Os04g0181100 (OSJNBa0027O01.6 protein) in Oryza sativa [A3ARI5]

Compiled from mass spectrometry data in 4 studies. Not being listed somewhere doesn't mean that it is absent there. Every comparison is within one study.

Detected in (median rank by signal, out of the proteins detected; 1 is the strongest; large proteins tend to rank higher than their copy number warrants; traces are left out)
• seedling — #1800 of 4200 (1 study)
• seed — #2500 of 6000 (1 study)
• shoot (Oryza sativa with Rhizoctonia solani) — #2400 of 4300 (1 study)
• shoot — #2400 of 4300 (1 study)
• leaf — #4100 of 7700 (2 studies, 3300 to 4900)

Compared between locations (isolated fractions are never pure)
• seed vs leaf [Oryza sativa]: 2.4-fold higher (n=3)